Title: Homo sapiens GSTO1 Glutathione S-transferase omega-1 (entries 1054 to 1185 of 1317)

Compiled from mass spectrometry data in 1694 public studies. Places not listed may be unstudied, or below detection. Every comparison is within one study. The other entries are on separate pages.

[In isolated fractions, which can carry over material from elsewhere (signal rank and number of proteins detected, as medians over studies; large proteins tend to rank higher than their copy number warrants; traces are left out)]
* appendix, lysosome-enriched fraction | no. 540 of 2100 (1 study)
* stem cells from human exfoliated deciduous teeth, culture medium | no. 540 of 2100 (1 study)
* IMR-90 cells, insoluble fraction | no. 1000 of 7300 (1 study)
* MOLM-14 cells, extracellular vesicles | no. 640 of 2800 (1 study)
* Huh7 cells, cytoplasm | no. 920 of 5700 (1 study)
* stomach, ultrafiltrate below 10 kDa | no. 500 of 1700 (1 study)
* fibroblasts, mitochondria-enriched membranes | no. 680 of 3100 (1 study)
* C-33 A cells, cytoplasm | no. 600 of 2300 (1 study)
* MOLM-13 cells, mitochondria | no. 590 of 2100 (1 study)
* pancreatic cancer cell lines, cell surface | no. 770 of 3600 (1 study)
* MCF10A cells, extracellular vesicles | no. 600 of 2100 (1 study)
* metastatic melanoma tissue, extracellular vesicles | no. 1000 of 6000 (1 study)
* iPSC-derived cardiac fibroblast matrix, decellularized extracellular matrix | no. 1000 of 5700 (1 study)
* BLaER1 cells, chromatin | no. 950 of 4800 (1 study)
* SU-DHL-5 cells, chromatin | no. 800 of 3400 (1 study)
* kidney organoids, extracellular matrix | no. 870 of 3500 (1 study)
* HCT116 cells, nucleus | no. 870 of 3500 (1 study)
* K562 cells, lysosomal insoluble fraction | no. 920 of 3600 (1 study)
* umbilical vein endothelial cells, mitochondria | no. 830 of 2900 (1 study)
* HEK293T cells, microsomes | no. 1200 of 6400 (1 study)
* K562 cells, lysosomes | no. 1000 of 3700 (1 study)
* NBL-S cells, plasma membrane | no. 1200 of 4800 (1 study)
* HEK293 cells, mitochondria | no. 1500 of 7000 (2 studies)
* neuroblastoma xenograft, plasma membrane | no. 1300 of 4400 (1 study)
* angular gyrus, sarkosyl-insoluble fraction | no. 1700 of 7500 (1 study)
* HEK293F cells, nucleus | no. 1500 of 5100 (1 study)

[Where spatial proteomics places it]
* cytosol | U2OS cells, Flp-In 293 cells, HFFF2 cells, HEK293 cells, SGBS adipocytes, SGBS preadipocytes, THP-1 cells, iNeurons, HaCaT cells, iPSC-CMs, CFBE41o- cells, A549 cells
* cytoplasm | MRC-5 cells, fibroblasts, HCT116 cells

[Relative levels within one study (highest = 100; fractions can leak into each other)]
* skin cancer cell lines 100, thyroid cancer cells 87, pleura cancer cell lines 87, autonomic ganglia cancer cell lines 72, down to upper aerodigestive tract cancer cell lines 29
* HBMEC/ciB cells plasma membrane 100, HBMEC/ciB cells crude membranes 90, hCMEC/D3 cells crude membranes 53, hCMEC/D3 cells plasma membrane 45
* BT-549 cells 100, LCC2 cells 68, HCC1569 cells 65, HCC1187 cells 61, down to HCC1954 cells 46
* SUM149PT cells 100, HCC38 cells 67, MDA-MB-157 cells 63, HCC1143 cells 63, down to T47D cells 24
* MDA-MB-231 cells 100, BT-549 cells 70, HCC1937 cells 56, MDA-MB-453 cells 51, down to SUM185PE cells 29
* neural progenitor cells 100, cortical neurons 71, induced pluripotent stem cells 35
* foreskin fibroblasts 100, embryoid bodies 19, induced pluripotent stem cells 14
* RKO cells 100, HT-29 cells 57, induced pluripotent stem cells 24
* foreskin fibroblasts 100, embryoid bodies 27, embryonic stem cells 22
* foreskin fibroblasts 100, embryoid bodies 72, embryonic stem cells 23
* ACHN cells 100, Caki-1 cells 87, ECRF24 cells 77, A-498 cells 65, down to Caki-2 cells 30
* Kasumi-1 cells 100, SET-2 cells 89, SKM-1 cells 84, MM6 cells 78, down to SD-1 cells 23
* SK-MEL-1 cells 100, G-361 cells 94, SK-MEL-3 cells 90, SH-4 cells 63, down to RPMI-7951 cells 23
* NALL-1 cells 100, COG-LL-394h cells 100, DND-41 cells 96, Jurkat cells 77, down to KARPAS-45 cells 30
* TT cells 100, KYSE-270 cells 46, COR-L24 cells 42, SU.86.86 cells 41
* AsPC-1 cells 100, Hs 766T cells 93, PL45 cells 70, MIA PaCa-2 cells 28
* foreskin fibroblasts 100, 2102Ep cells 37, embryonic stem cells 23
* HUVEC 100, iPSC-derived endothelial cells 63, induced pluripotent stem cells 4
* Jurkat cells 100, SK-N-AS cells 76, CAL-33 cells 68, HEK293T cells 49
* stromal vascular fraction 100, white adipose tissue 77, adipocytes 42
* RPE1 cells 100, HCT116 cells 57, U2OS cells 47, HEK293T cells 28
* Huh7 cells 100, HuH-6 cells 91, SNU-387 cells 91, Hep3B cells 79, down to SNU-182 cells 29
* SK-MEL-2 cells 100, A431 cells 46, K562 cells 45, NCI-H1975 cells 35, down to MCF7 cells 21
* MM.1S cells extracellular vesicles 100, H929 cells extracellular vesicles 79
* pancreatic cancer cell lines culture medium 100, lung cancer cell lines culture medium 94, cancer-associated fibroblasts culture medium 68, colorectal cancer cell lines culture medium 57
* Panc 10.05 cells 100, PANC-1 cells 32, AsPC-1 cells 30, SW1990 cells 29, down to HPAC cells 19
* Huh7 cells 100, Huh-6 cells 91, SNU-387 cells 91, Hep3B cells 78, down to SNU-182 cells 29
* astrocytes 100, GIN31 cells 70, GIN28 cells 60, GIN8 cells 38
* astrocytes membranes 100, GIN28 cells membranes 81, GIN31 cells membranes 76, GIN8 cells membranes 46
* ES-2 cells 100, OVSAHO cells 99, SK-OV-3 cells 70, CaOV3 cells 68, down to KURAMOCHI cells 18
* red blood cells 100, reticulocytes 32, bone marrow reticulocytes 15
* fractions of neural stem cells: cytosol 100, whole 90, nucleus 21
* fractions of HEK293T cells: REEP5-positive ER membrane vesicles 100, microsomes 28, whole 28
* fractions of MDA-MB-231 cells: large extracellular vesicles 100, blebbisomes 74, motile vesicles 67, small extracellular vesicles 37

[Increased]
* activated platelet-rich plasma vs platelet-poor plasma, in blood plasma fractions of elderly patients after depletion of abundant proteins: 27-fold (n=32)
* COVID-19 patients vs healthy controls, in high-abundance-protein-depleted serum from adult humans: 1.4-fold (n=7)
* end of surgery vs before surgery, in serum of patients undergoing elective major surgery: 2.5-fold (n=20)
* first postoperative day vs before surgery, in serum of patients undergoing elective major surgery: 1.6-fold (n=20)
* SARS-CoV-2 infection (24 h) vs mock, in human Calu-3 cells: 1.9-fold (n=3)
* hESC-macrophage engraftment vs no macrophages, day 3, in engineered cardiac microtissues from human embryonic stem cell-derived cardiomyocytes and fibroblasts: 1.6-fold (n=7)
* 0.01% blood spike-in vs no blood, in cerebrospinal fluid from human donors: 3-fold (n=4)
* 0.1% blood spike-in vs no blood, in cerebrospinal fluid from human donors: 27-fold (n=4)
* 1% blood spike-in vs no blood, in cerebrospinal fluid from human donors: 130-fold (n=4)
* subarachnoid hemorrhage vs control, in cerebrospinal fluid from human patients: 1.6-fold (n=4)
* cortical organoids (IDMA medium) vs undifferentiated iPSCs, in 10-week cortical organoids differentiated from human induced pluripotent stem cells vs human induced pluripotent stem cells (UCLiOO017-A-1 line): 2-fold (n=3)
* embryoid body differentiation vs undifferentiated stem cells, in embryoid bodies differentiated from human HS980 embryonic stem cells vs human HS980 embryonic stem cells: 2.7-fold (n=3)
* Barrett's esophagus vs normal esophagus, in esophageal biopsies from humans: 2.6-fold (n=5)
* eosinophilic esophagitis vs healthy control, in esophageal epithelial biopsies from adults: 1.7-fold (n=10)
* USP18 knockout vs wild type, both treated with IFN, in human HAP1 cells: 1.8-fold (n=3)
* IFNα2a vs untreated, in USP18 knockout, in human HAP1 cells: 2.4-fold (n=3)
* gefitinib-resistant HCC827/GR vs parental HCC827, in human HCC827 lung adenocarcinoma cells: 1.7-fold (n=3)
* NDUFB10 knockout vs wild type, in human HEK293T cells: 1.8-fold (n=3)
* 14 days on 3D PDMS scaffolds vs day 0, in CD34-positive hematopoietic stem cells from mobilized peripheral blood of healthy donors, expanded in vitro: 1.6-fold (n=4)
* day 12 of hepatogenic differentiation vs day 0 undifferentiated, in human induced pluripotent stem cells undergoing hepatogenic differentiation: 4-fold (n=4)
* day 12 of HC3X differentiation vs day 0 undifferentiated, in human induced pluripotent stem cells undergoing hepatogenic differentiation: 4.8-fold (n=4)
* day 20 of HC3X differentiation vs day 0 undifferentiated, in human induced pluripotent stem cells undergoing hepatogenic differentiation: 4.5-fold (n=4)
* HNF4A DNA-binding domain deletion vs wild type, at day 16, in immature hepatocytes (day 16 of differentiation) derived from human embryonic stem cells: 2.1-fold (n=4)
* 25 µM mitragynine (24 h) vs DMSO vehicle, in human HT-29 colorectal adenocarcinoma cells: 1.9-fold (n=5)
* day 7 vs day 0 of differentiation, in human imBMEP-A immortalized bone marrow erythroid progenitor cells: 5.2-fold (n=8)
* Inflachromene (5 days) vs untreated, in proliferative early-passage human IMR90 lung fibroblasts: 2.2-fold (n=3)
* induced hepatocytes vs iPSCs, both control, in induced hepatocytes differentiated from human iPSCs in culture vs human induced pluripotent stem cells: 3.2-fold (n=5)
* day 2 vs day 0 of neuronal differentiation, in H9 human embryonic stem cells differentiating into induced neurons by NGN2 induction: 1.4-fold (n=2)
* day 4 vs day 0 of neuronal differentiation, in H9 human embryonic stem cells differentiating into induced neurons by NGN2 induction: 1.5-fold (n=2)
* day 6 vs day 0 of neuronal differentiation, in H9 human embryonic stem cells differentiating into induced neurons by NGN2 induction: 1.3-fold (n=2)
* day 10 vs day 0 of neuronal differentiation, in H9 human embryonic stem cells differentiating into induced neurons by NGN2 induction: 1.5-fold (n=2)
* 9 days of differentiation vs undifferentiated iPSCs, in human iPSC-derived NGN2-induced glial-free excitatory neurons (igNeurons) differentiated from iPSCs: 3.6-fold (n=3)
* day 40 neurons vs undifferentiated iPSCs, in human iPSC-derived NGN2-induced glial-free excitatory neurons (igNeurons) differentiated from iPSCs: 1.7-fold (n=3)
* iPSC-derived endothelial cells (day 21) vs undifferentiated iPSCs, in human iPSC-derived endothelial cells vs human induced pluripotent stem cells: 12-fold (n=3)
* day 17 of differentiation vs day 0, in human induced pluripotent stem cells differentiated into keratinocytes in culture: 2.2-fold (n=5)
* day 3 of neuronal differentiation vs undifferentiated iPSCs, in human KOLF2.1J iPSCs differentiated into neurons in culture: 1.7-fold (n=5)
* day 21 of neuronal differentiation vs undifferentiated iPSCs, in human KOLF2.1J iPSCs differentiated into neurons in culture: 1.7-fold (n=5)
* day 28 of neuronal differentiation vs undifferentiated iPSCs, in human KOLF2.1J iPSCs differentiated into neurons in culture: 2-fold (n=5)
* day 3 vs day 0 of doxycycline-induced NGN3 differentiation, in human NGN3-inducible iPSC-derived neurons (NGN3m line) differentiated in culture: 2.1-fold (n=3)
* day 4 of differentiation vs day 0 iPSCs, in human Ff-I01 iPSCs differentiated into hepatocyte-like cells in 2D culture: 2.3-fold (n=2)
* day 13 of differentiation vs day 0 iPSCs, in human Ff-I01 iPSCs differentiated into hepatocyte-like cells in 2D culture: 1.6-fold (n=3)
* day 21 of differentiation vs day 0 iPSCs, in human Ff-I01 iPSCs differentiated into hepatocyte-like cells in 2D culture: 2.5-fold (n=3)
* apical-out suspension culture vs Matrigel culture, both in differentiation medium for 6 days, in human jejunal enteroids derived from adult stem cells: 2.3-fold (n=4)
* PMA vs untreated, in SNORD127-inactivated cells, in human K562 cells with SNORD127 gene inactivated: 2.1-fold (n=3)
* ATP6V1E1 knockdown vs non-targeting control, in lysosomes isolated by Lyso-IP from human K562 CRISPRi cells (total lysosomal extract): 1.6-fold (n=3)
* CL1-5 cell line vs CL1-0 cell line, in membrane proteins from human lung adenocarcinoma cell lines: quantified only in CL1-5 (n=3)
* M1 macrophages vs monocytes, in monocyte-derived myeloid cells from healthy human blood donors vs monocytes from healthy human blood donors: 2.3-fold (n=3)
* M2 macrophages vs monocytes, in monocyte-derived myeloid cells from healthy human blood donors vs monocytes from healthy human blood donors: 2.5-fold (n=3)
* TGF-β1 (10 days) vs untreated, in human MCF10A cells: 1.9-fold (n=2)
* palbociclib (7 days) vs DMSO, in serum-containing medium, in human MDA-MB-231 breast cancer cells: 1.4-fold (n=2)
* palbociclib (7 days) vs DMSO, serum-free medium for the last 24 h, in human MDA-MB-231 breast cancer cells: 1.4-fold (n=3)
* palbociclib (7 days) vs DMSO, in serum-free culture medium of human MDA-MB-231 breast cancer cells: 1.8-fold (n=3)
* MDA-MB-231 triple-negative breast cancer cells vs non-tumorigenic MCF-10A cells, in human MDA-MB-231 breast cancer cells vs human MCF-10A breast epithelial cells: 1.7-fold (n=9)
* radioresistant vs parental (radiosensitive), in human MDA-MB-231 triple-negative breast cancer cells: 1.7-fold (n=3)
* neural progenitor cells vs pluripotent stem cells, in neural progenitor cells differentiated from human induced pluripotent stem cells vs human induced pluripotent stem cells: 2.4-fold (n=6)
* day 120 vs day 40 in hSYN1::dTomato+ neurons, in hSYN1::dTomato-positive cells FACS-sorted from telencephalic organoids grown from human H9 dual reporter stem cells: 2.1-fold (n=3)
* day 59 duct-like organoids vs day 13 pancreatic progenitors, in pancreatic cells differentiated in vitro from human embryonic stem cell line HUES8: 1.5-fold (n=3)
* cisplatin-induced drug-resistant cells vs parental, in single human PC3 prostate cancer cells: 2.9-fold (n=72)
* doxycycline-induced EWSR1-FLI1 knockdown vs untreated, in human RD-ES Ewing sarcoma cells with doxycycline-inducible EWSR1-FLI1 shRNA: 2.1-fold (n=3)
* erythrocytes vs circulating reticulocytes, in human erythrocytes isolated from peripheral blood vs human circulating reticulocytes isolated from peripheral blood: 2.5-fold (n=4)
* 48 h after enzymatic dissociation vs undissociated monolayer, in human induced pluripotent stem cell-derived retinal pigment epithelium monolayers: 1.3-fold (n=3)
* enlarged cells vs contact-inhibited cells, both in palbociclib for 6 days, in human RPE1 cells arrested in G1 with palbociclib: 1.4-fold (n=3)
* FLCN knockout vs FLCN wild-type, in human RPTEC/TERT1 renal proximal tubular epithelial cells: 3.1-fold (n=3)
* 10 µM TBBPA vs DMSO (8 days), in in vitro differentiated human SGBS adipocytes: 1.7-fold (n=4)
* psoriatic lesional skin vs healthy skin, in skin biopsies of human volunteers and psoriasis patients: 3.3-fold (n=5)
* 2 days after wounding vs 1 day after wounding, in full-thickness skin biopsies from leg wounds of healthy older adults: 1.6-fold (n=14)
* 7 days after wounding vs 1 day after wounding, in full-thickness skin biopsies from leg wounds of healthy older adults: 1.6-fold (n=14)
* SW620 vs SW480 cells, in human SW620 colorectal adenocarcinoma cells vs human SW480 colorectal adenocarcinoma cells: 1.4-fold (n=3)
* BAP1 overexpression vs control, after syncytiotrophoblast differentiation, in syncytiotrophoblasts differentiated in culture from human trophoblast stem cells: 1.9-fold (n=3)
* early-onset Alzheimer's disease vs age-matched cognitively unimpaired younger controls, in post-mortem middle temporal lobe grey matter from human donors: 1.7-fold (n=11)